Small molecules in Manzanillo table olives (Olea europaea)

Manzanillo olives from grocery stores were prepared as eaten, freeze-dried, powdered and profiled by reverse-phase liquid chromatography–mass spectrometry in negative ion mode. Olives sold for eating are normally cured or brined before sale, a process that breaks down the bitter secoiridoid oleuropein into simpler phenols.

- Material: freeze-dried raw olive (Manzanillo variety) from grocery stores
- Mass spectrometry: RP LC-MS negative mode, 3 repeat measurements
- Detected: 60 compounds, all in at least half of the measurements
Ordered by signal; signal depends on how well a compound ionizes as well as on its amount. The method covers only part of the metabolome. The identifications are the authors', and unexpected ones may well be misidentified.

1. 3-Hydroxytyrosol
2. Tyrosol
3. 3-(4-Hydroxyphenyl)propionic acid
4. Phenyllactic acid
5. 4-Hydroxyphenyllactic acid
6. 3,4-Dihydroxybenzoic acid
7. 2-Hydroxyisocaproic acid
8. Salidroside
9. Apigenin
10. Hexadecanedioic acid
11. Oleoyl ethanolamide
12. FA 8:0
13. Dihydroferulic acid
14. Vanillic acid
15. Octadecenedioic acid
16. FA 18:3
17. N-Acetylmethionine
18. FA 14:2 (tentative)
19. 2-Methylcitric acid or Homocitric acid
20. 2-Hydroxy-3-methylvaleric acid
21. Octadecadienedioic acid (tentative)
22. SQMG 16:0 (tentative)
23. 1-Carboxyethylphenylalanine
24. cis-Urocanic acid
25. SQMG 18:1 (tentative)
26. FA 12:2 (tentative)
27. 1-Carboxyethylvaline
28. MG 16:0;O (tentative)
29. FA 6:0: seen in 2 of 3
30. Gentisic acid
31. 1-Carboxyethylleucine
32. 2-Hydroxyarachidic acid (tentative)
33. DGMG 16:0 (tentative)
34. 1-Carboxyethylisoleucine
35. LPG 16:0 (tentative)
36. Octadecanedioic acid
37. LPG 18:1 (tentative)
38. MGMG 18:2 (tentative)
39. N-Acetylphenylalanine
40. N-Acetylleucine
41. LPA 18:1
42. 4-Hydroxycinnamic acid
43. FA 22:1
44. 3-Hydroxyoctanoic acid
45. N-Acetylisoleucine
46. FA 10:1 (tentative)
47. 3-Phenylpropanoic acid
48. 4-Hydroxybenzoic acid
49. 3-Hydroxyhexanoic acid
50. Pinoresinol
51. Syringic acid
52. 1-Carboxyethyltyrosine
53. N-Acetylvaline
54. FA 16:2: seen in 2 of 3
55. N-Acetyltyrosine
56. Ferulic acid
57. FA 20:2: seen in 2 of 3
58. 2-Hydroxynervonic acid (tentative): seen in 2 of 3
59. Pantoic acid
60. MGMG 16:0 (tentative): seen in 2 of 3

Hydroxytyrosol and tyrosol, the phenolic alcohols released when oleuropein and related secoiridoids are hydrolysed during curing, dominate the list, followed by other simple phenolic acids and the flavone apigenin. Because table olives are processed, this profile reflects the cured product rather than fresh fruit.